**Glycine max TCTP (Translationally-controlled tumor protein homolog)**

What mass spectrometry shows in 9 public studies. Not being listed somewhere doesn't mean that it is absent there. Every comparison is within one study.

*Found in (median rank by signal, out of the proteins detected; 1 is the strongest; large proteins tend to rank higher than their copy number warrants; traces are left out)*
• radicle | rank 180 of 3100 (1 study)
• tofu | rank 140 of 1300 (1 study)
• alternative protein food | rank 290 of 4300 (1 study)
• leaf | rank 260 of 1800 (4 studies, 130 to 440)
• seed | rank 460 of 3500 (1 study)
• miso (microbial community with Glycine max) | rank 280 of 1200 (1 study)
• leaf (Glycine max with Tetranychus urticae) | rank 340 of 840 (1 study)
• tempeh (microbial community with Glycine max) | rank 500 of 1100 (1 study)

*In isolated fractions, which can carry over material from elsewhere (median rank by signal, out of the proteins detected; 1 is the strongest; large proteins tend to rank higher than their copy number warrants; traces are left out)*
• root nodule, mitochondria | rank 170 of 2600 (1 study)

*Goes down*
• 50 mM CaCl2 vs water, in radicles of germinating soybean seeds: 2-fold (n=3)